SET-binding protein (Setbp1), Mus musculus [Q9Z180]

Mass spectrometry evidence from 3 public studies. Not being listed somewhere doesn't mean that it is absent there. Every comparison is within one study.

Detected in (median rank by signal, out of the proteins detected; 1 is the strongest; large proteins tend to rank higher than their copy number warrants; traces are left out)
  tendon; #530 of 2300 (1 study)
  cortical GFP-negative cells; #780 of 4700 (1 study)

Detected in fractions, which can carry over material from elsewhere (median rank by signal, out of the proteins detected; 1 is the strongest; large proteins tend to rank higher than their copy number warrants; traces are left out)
  pluripotent stem cells, chromatin; #990 of 5600 (1 study)